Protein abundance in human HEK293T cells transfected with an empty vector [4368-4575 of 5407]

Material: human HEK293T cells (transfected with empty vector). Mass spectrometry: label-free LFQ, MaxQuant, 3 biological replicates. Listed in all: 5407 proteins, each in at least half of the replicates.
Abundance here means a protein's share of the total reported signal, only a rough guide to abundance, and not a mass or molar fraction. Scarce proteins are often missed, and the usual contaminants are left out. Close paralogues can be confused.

4368. QSER1 (Glutamine and serine-rich protein 1) | 20 ppm
4369. SYVN1 (E3 ubiquitin-protein ligase synoviolin) | 20 ppm
4370. WDR54 (WD repeat-containing protein 54) | 20 ppm
4371. TRIP11 (Thyroid receptor-interacting protein 11) | 20 ppm
4372. BLOC1S1 (Biogenesis of lysosome-related organelles complex 1 subunit 1) | 20 ppm
4373. LPCAT2 (Lysophosphatidylcholine acyltransferase 2) | 20 ppm
4374. TTI1 (TELO2-interacting protein 1 homolog) | 19 ppm
4375. FPGT (Fucose-1-phosphate guanylyltransferase) | 19 ppm
4376. NUDT16 (U8 snoRNA-decapping enzyme) | 19 ppm
4377. KCT2 (Keratinocyte-associated transmembrane protein 2) | 19 ppm
4378. MID1 (E3 ubiquitin-protein ligase Midline-1) | 19 ppm
4379. BCAP29 (B-cell receptor-associated protein 29) | 19 ppm, found in 2 of 3
4380. NF2 (Merlin) | 19 ppm
4381. MPRIP (Myosin phosphatase Rho-interacting protein) | 19 ppm
4382. SLIT2 (Slit homolog 2 protein) | 19 ppm
4383. BPGM (Bisphosphoglycerate mutase) | 19 ppm
4384. PLEKHF2 (Pleckstrin homology domain-containing family F member 2) | 19 ppm
4385. HSPA2 (Heat shock-related 70 kDa protein 2) | 19 ppm
4386. HOXA10 (Homeobox protein Hox-A10) | 19 ppm
4387. SUPT7L (STAGA complex 65 subunit gamma) | 19 ppm, found in 2 of 3
4388. METTL15 (12S rRNA N(4)-cytidine methyltransferase METTL15) | 19 ppm
4389. CENPM (Centromere protein M) | 19 ppm
4390. TOLLIP (Toll-interacting protein) | 19 ppm, found in 2 of 3
4391. SETMAR (Histone-lysine N-methyltransferase SETMAR) | 19 ppm
4392. PRKCD (Protein kinase C delta type) | 19 ppm
4393. TRMT11 (tRNA (guanine(10)-N(2))-methyltransferase TRMT11) | 19 ppm
4394. FNBP1L (Formin-binding protein 1-like) | 19 ppm
4395. PASK (PAS domain-containing serine/threonine-protein kinase) | 19 ppm
4396. GPSM1 (G-protein-signaling modulator 1) | 19 ppm
4397. DDX31 (ATP-dependent DNA helicase DDX31) | 19 ppm
4398. WDR89 (WD repeat-containing protein 89) | 19 ppm
4399. TBP/TBPL2 (TATA-box-binding protein) | 19 ppm
4400. SMG1 (Serine/threonine-protein kinase SMG1) | 19 ppm
4401. POGK (Pogo transposable element with KRAB domain) | 19 ppm
4402. UBXN6 (UBX domain-containing protein 6) | 19 ppm
4403. KCTD15 (BTB/POZ domain-containing protein KCTD15) | 19 ppm
4404. CDK7 (Cyclin-dependent kinase 7) | 19 ppm
4405. ADA (Adenosine deaminase) | 19 ppm
4406. ATF2 (Cyclic AMP-dependent transcription factor ATF-2) | 19 ppm
4407. LYRM4 (LYR motif-containing protein 4) | 19 ppm
4408. UTP23 (rRNA-processing protein UTP23 homolog) | 19 ppm
4409. SEC22A (Vesicle-trafficking protein SEC22a) | 19 ppm
4410. EPHB4 (Ephrin type-B receptor 4) | 19 ppm
4411. STX6 (Syntaxin-6) | 19 ppm
4412. MED14 (Mediator of RNA polymerase II transcription subunit 14) | 19 ppm
4413. RMND5A (E3 ubiquitin-protein transferase RMND5A) | 19 ppm
4414. PKNOX1 (Homeobox protein PKNOX1) | 19 ppm
4415. ANXA4 (Annexin A4) | 19 ppm
4416. BAIAP2 (BAR/IMD domain-containing adapter protein 2) | 19 ppm
4417. ARID3A (AT-rich interactive domain-containing protein 3A) | 19 ppm
4418. BCKDK (Branched-chain alpha-ketoacid dehydrogenase kinase) | 19 ppm
4419. EP300 (Histone acetyltransferase p300) | 19 ppm
4420. MAU2 (MAU2 chromatid cohesion factor homolog) | 19 ppm
4421. THTPA (Thiamine-triphosphatase) | 19 ppm, found in 2 of 3
4422. CNOT6L/CNOT6 (CCR4-NOT transcription complex subunit 6-like) | 19 ppm
4423. TNIP1 (TNFAIP3-interacting protein 1) | 19 ppm
4424. SLC35A4 (SLC35A4 upstream open reading frame protein) | 19 ppm
4425. PHC1 (Polyhomeotic-like protein 1) | 19 ppm
4426. INTS9 (Integrator complex subunit 9) | 19 ppm
4427. PARG (Poly(ADP-ribose) glycohydrolase) | 19 ppm
4428. MALSU1 (Mitochondrial assembly of ribosomal large subunit protein 1) | 18 ppm, found in 2 of 3
4429. MCM3AP (Germinal-center associated nuclear protein) | 18 ppm
4430. SAP130 (Histone deacetylase complex subunit SAP130) | 18 ppm
4431. MAN1A1 (Mannosyl-oligosaccharide 1,2-alpha-mannosidase IA) | 18 ppm
4432. WLS (Protein wntless homolog) | 18 ppm
4433. ZMYM2 (Zinc finger MYM-type protein 2) | 18 ppm
4434. ZNF687 (Zinc finger protein 687) | 18 ppm
4435. TRAPPC13 (Trafficking protein particle complex subunit 13) | 18 ppm, found in 2 of 3
4436. GPAT4 (Glycerol-3-phosphate acyltransferase 4) | 18 ppm
4437. TRAPPC8 (Trafficking protein particle complex subunit 8) | 18 ppm
4438. APOOL (MICOS complex subunit MIC27) | 18 ppm
4439. ARSA (Arylsulfatase A) | 18 ppm
4440. RINT1 (RAD50-interacting protein 1) | 18 ppm
4441. SALL2 (Sal-like protein 2) | 18 ppm
4442. EXD2 (Exonuclease 3'-5' domain-containing protein 2) | 18 ppm
4443. STX16 (Syntaxin-16) | 18 ppm
4444. ZNF740 (Zinc finger protein 740) | 18 ppm, found in 2 of 3
4445. BTN2A1 (Butyrophilin subfamily 2 member A1) | 18 ppm
4446. INTS11 (Integrator complex subunit 11) | 18 ppm
4447. ASPSCR1 (Tether containing UBX domain for GLUT4) | 18 ppm
4448. SLC25A15 (Mitochondrial ornithine transporter 1) | 18 ppm
4449. CNN2 (Calponin-2) | 18 ppm
4450. CRTC2 (CREB-regulated transcription coactivator 2) | 18 ppm
4451. UBAP1 (Ubiquitin-associated protein 1) | 18 ppm
4452. ACP6 (Lysophosphatidic acid phosphatase type 6) | 18 ppm
4453. NR2C2 (Nuclear receptor subfamily 2 group C member 2) | 18 ppm
4454. RAB22A (Ras-related protein Rab-22A) | 18 ppm
4455. RILPL1 (RILP-like protein 1) | 18 ppm
4456. URB2 (Unhealthy ribosome biogenesis protein 2 homolog) | 18 ppm
4457. PRKAR2B (cAMP-dependent protein kinase type II-beta regulatory subunit) | 18 ppm
4458. SBNO1 (Protein strawberry notch homolog 1) | 18 ppm
4459. POLR3K (DNA-directed RNA polymerase III subunit RPC10) | 18 ppm, found in 2 of 3
4460. ARHGAP8 (Rho GTPase-activating protein 8) | 18 ppm
4461. ACSF2 (Medium-chain acyl-CoA ligase ACSF2, mitochondrial) | 18 ppm
4462. NSD3 (Histone-lysine N-methyltransferase NSD3) | 18 ppm
4463. ENPP4 (Bis(5'-adenosyl)-triphosphatase ENPP4) | 18 ppm
4464. SBF1 (Myotubularin-related protein 5) | 18 ppm
4465. ANAPC2 (Anaphase-promoting complex subunit 2) | 18 ppm
4466. AIG1 (Androgen-induced gene 1 protein) | 18 ppm
4467. MAPKAPK2 (MAP kinase-activated protein kinase 2) | 18 ppm
4468. SLC35E1 (Solute carrier family 35 member E1) | 18 ppm
4469. PJA2 (E3 ubiquitin-protein ligase Praja-2) | 18 ppm
4470. VAV2 (Guanine nucleotide exchange factor VAV2) | 18 ppm
4471. FBXL18 (F-box/LRR-repeat protein 18) | 18 ppm
4472. NAA30 (N-alpha-acetyltransferase 30) | 18 ppm
4473. GMEB1 (Glucocorticoid modulatory element-binding protein 1) | 18 ppm
4474. GGCX (Vitamin K-dependent gamma-carboxylase) | 18 ppm
4475. CHD2 (Chromodomain-helicase-DNA-binding protein 2) | 18 ppm
4476. MAP4K5 (Mitogen-activated protein kinase kinase kinase kinase 5) | 18 ppm
4477. FKBP9 (Peptidyl-prolyl cis-trans isomerase FKBP9) | 18 ppm
4478. KIF3A (Kinesin-like protein KIF3A) | 18 ppm
4479. FAM20B (Glycosaminoglycan xylosylkinase) | 18 ppm
4480. PAN3 (PAN2-PAN3 deadenylation complex subunit PAN3) | 18 ppm
4481. GJA1 (Gap junction alpha-1 protein) | 18 ppm
4482. FOXRED1 (FAD-dependent oxidoreductase domain-containing protein 1) | 18 ppm
4483. HSCB (Iron-sulfur cluster co-chaperone protein HscB) | 18 ppm
4484. RIPK2 (Receptor-interacting serine/threonine-protein kinase 2) | 18 ppm
4485. RRM2B (Ribonucleoside-diphosphate reductase subunit M2 B) | 18 ppm, found in 2 of 3
4486. ATAD2 (ATPase family AAA domain-containing protein 2) | 18 ppm
4487. ZBTB21 (Zinc finger and BTB domain-containing protein 21) | 18 ppm
4488. USF1 (Upstream stimulatory factor 1) | 18 ppm, found in 2 of 3
4489. TAB2 (TGF-beta-activated kinase 1 and MAP3K7-binding protein 2) | 18 ppm
4490. MNAT1 (CDK-activating kinase assembly factor MAT1) | 18 ppm
4491. PLXNA1 (Plexin-A1) | 18 ppm
4492. HAUS7 (HAUS augmin-like complex subunit 7) | 18 ppm
4493. ZNF771 (Zinc finger protein 771) | 18 ppm
4494. ARMC10 (Armadillo repeat-containing protein 10) | 18 ppm
4495. NEPRO (Nucleolus and neural progenitor protein) | 18 ppm
4496. TRIT1 (tRNA dimethylallyltransferase) | 18 ppm, found in 2 of 3
4497. AGPAT1 (1-acyl-sn-glycerol-3-phosphate acyltransferase alpha) | 18 ppm
4498. TRAPPC4 (Trafficking protein particle complex subunit 4) | 18 ppm
4499. ERCC3 (General transcription and DNA repair factor IIH helicase/translocase subunit XPB) | 18 ppm
4500. PDRG1 (p53 and DNA damage-regulated protein 1) | 18 ppm
4501. SLC37A4 (Glucose-6-phosphate exchanger SLC37A4) | 18 ppm, found in 2 of 3
4502. TOPBP1 (DNA topoisomerase 2-binding protein 1) | 18 ppm
4503. SH3BGRL2 (SH3 domain-binding glutamic acid-rich-like protein 2) | 18 ppm
4504. FNBP4 (Formin-binding protein 4) | 17 ppm
4505. PARD3 (Partitioning defective 3 homolog) | 17 ppm
4506. CCS (Copper chaperone for superoxide dismutase) | 17 ppm
4507. TBC1D5 (TBC1 domain family member 5) | 17 ppm
4508. PTPN12 (Tyrosine-protein phosphatase non-receptor type 12) | 17 ppm
4509. LDAH (Lipid droplet-associated hydrolase) | 17 ppm
4510. RPP25L (Ribonuclease P protein subunit p25-like protein) | 17 ppm
4511. SKA3 (Spindle and kinetochore-associated protein 3) | 17 ppm
4512. BCOR (BCL-6 corepressor) | 17 ppm
4513. TEAD1/TEAD3/TEAD4/… (Transcriptional enhancer factor TEF-1) | 17 ppm
4514. TAF6L (TAF6-like RNA polymerase II p300/CBP-associated factor-associated factor 65 kDa subunit 6L) | 17 ppm
4515. OTUD7B (OTU domain-containing protein 7B) | 17 ppm
4516. CDK13 (Cyclin-dependent kinase 13) | 17 ppm
4517. CLCN7 (H(+)/Cl(-) exchange transporter 7) | 17 ppm
4518. HECA (Headcase protein homolog) | 17 ppm
4519. NFKBIB (NF-kappa-B inhibitor beta) | 17 ppm
4520. CDC42EP4 (Cdc42 effector protein 4) | 17 ppm
4521. B3GAT3 (Galactosylgalactosylxylosylprotein 3-beta-glucuronosyltransferase 3) | 17 ppm
4522. C5orf24 (UPF0461 protein C5orf24) | 17 ppm
4523. ISG20L2 (Interferon-stimulated 20 kDa exonuclease-like 2) | 17 ppm
4524. FOXO3 (Forkhead box protein O3) | 17 ppm
4525. SMARCA2 (SWI/SNF-related matrix-associated actin-dependent regulator of chromatin subfamily A member 2) | 17 ppm
4526. RPUSD3 (Mitochondrial mRNA pseudouridine synthase RPUSD3) | 17 ppm
4527. MALT1 (Mucosa-associated lymphoid tissue lymphoma translocation protein 1) | 17 ppm
4528. POLG2 (DNA polymerase subunit gamma-2) | 17 ppm
4529. SDHAF4 (Succinate dehydrogenase assembly factor 4, mitochondrial) | 17 ppm, found in 2 of 3
4530. COX19 (Cytochrome c oxidase assembly protein COX19) | 17 ppm
4531. BAZ2A (Bromodomain adjacent to zinc finger domain protein 2A) | 17 ppm
4532. NFKB2 (Nuclear factor NF-kappa-B p100 subunit) | 17 ppm
4533. AMZ2 (Archaemetzincin-2) | 17 ppm
4534. PRORP (Mitochondrial ribonuclease P catalytic subunit) | 17 ppm
4535. FYCO1 (FYVE and coiled-coil domain-containing protein 1) | 17 ppm
4536. PARVB (Beta-parvin) | 17 ppm
4537. GTPBP6 (Putative GTP-binding protein 6) | 17 ppm
4538. DUSP9 (Dual specificity protein phosphatase 9) | 17 ppm
4539. GAK (Cyclin-G-associated kinase) | 17 ppm
4540. IFT81 (Intraflagellar transport protein 81 homolog) | 17 ppm
4541. DCTD (Deoxycytidylate deaminase) | 17 ppm
4542. TADA1 (Transcriptional adapter 1) | 17 ppm
4543. POFUT2 (GDP-fucose protein O-fucosyltransferase 2) | 17 ppm
4544. TAF6 (Transcription initiation factor TFIID subunit 6) | 17 ppm
4545. ATP6AP2 (Renin receptor) | 17 ppm
4546. COMMD1 (COMM domain-containing protein 1) | 17 ppm
4547. WDR45 (WD repeat domain phosphoinositide-interacting protein 4) | 17 ppm, found in 2 of 3
4548. SIX4 (Homeobox protein SIX4) | 17 ppm
4549. DPY19L1 (Protein C-mannosyl-transferase DPY19L1) | 17 ppm
4550. TIMM29 (Mitochondrial import inner membrane translocase subunit Tim29) | 17 ppm
4551. VPS13C (Intermembrane lipid transfer protein VPS13C) | 17 ppm
4552. ALKBH4 (Alpha-ketoglutarate-dependent dioxygenase alkB homolog 4) | 17 ppm
4553. ZNHIT2 (Zinc finger HIT domain-containing protein 2) | 17 ppm
4554. RABGEF1 (Rab5 GDP/GTP exchange factor) | 17 ppm
4555. WASH3P/WASH2P/WASHC1/… (Putative WAS protein family homolog 3) | 17 ppm
4556. PPT2 (Lysosomal thioesterase PPT2) | 17 ppm
4557. UIMC1 (BRCA1-A complex subunit RAP80) | 17 ppm
4558. PSRC1 (Proline/serine-rich coiled-coil protein 1) | 17 ppm
4559. PPP2R5A (Serine/threonine-protein phosphatase 2A 56 kDa regulatory subunit alpha isoform) | 17 ppm
4560. HEMK2 (Methyltransferase HEMK2) | 17 ppm
4561. DPH7 (Diphthine methyltransferase) | 17 ppm, found in 2 of 3
4562. KCMF1 (E3 ubiquitin-protein ligase KCMF1) | 17 ppm, found in 2 of 3
4563. NKTR (NK-tumor recognition protein) | 17 ppm
4564. BOD1 (Biorientation of chromosomes in cell division protein 1) | 17 ppm, found in 2 of 3
4565. PRMT6 (Protein arginine N-methyltransferase 6) | 17 ppm
4566. RMC1 (Regulator of MON1-CCZ1 complex) | 17 ppm
4567. NCEH1 (Neutral cholesterol ester hydrolase 1) | 17 ppm
4568. MSRB2 (Methionine-R-sulfoxide reductase B2, mitochondrial) | 17 ppm
4569. TARS3 (Threonine--tRNA ligase 2, cytoplasmic) | 17 ppm
4570. VEZF1 (Vascular endothelial zinc finger 1) | 17 ppm
4571. GPR180 (Integral membrane protein GPR180) | 17 ppm
4572. CWF19L2 (CWF19-like protein 2) | 17 ppm
4573. MTIF3 (Translation initiation factor IF-3, mitochondrial) | 17 ppm
4574. TIMM21 (Mitochondrial import inner membrane translocase subunit Tim21) | 17 ppm
4575. PARD6B (Partitioning defective 6 homolog beta) | 17 ppm